Homo sapiens NKX6-1 (Homeobox protein Nkx-6.1)

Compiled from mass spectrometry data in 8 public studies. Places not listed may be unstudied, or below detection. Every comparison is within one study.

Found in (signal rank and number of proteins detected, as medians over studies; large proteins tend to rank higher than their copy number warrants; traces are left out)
  iPSC-derived dopaminergic neurons [rank 2500 of 8800 (1 study)]
  D283 Med cells [rank 6000 of 9600 (1 study)]
  iPSC-derived neural cells [rank 5700 of 8300 (1 study)]

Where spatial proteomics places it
  nucleus [iNeurons]

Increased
  14 days of differentiation (PBS) vs undifferentiated — human neural stem cells differentiated in culture for 14 days vs human neural stem cells in culture — 1.8x (n=3)

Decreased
  H1N1 (MOI 5, 5 days) vs mock infection — human iPSC-derived (KOLF2.1J) neurons differentiated for 21 days — 1.6x (n=3)
  day 18 vs day 0 of neuronal induction, 2D culture — human ReNcell neural stem cells differentiated into neurons — 1.9x (n=2)

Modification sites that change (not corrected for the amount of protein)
  S334 phosphorylation (P78426): SARS-CoV-2 infection (24 h) vs mock — human A549-ACE2 cells — 2.2x lower (n=3)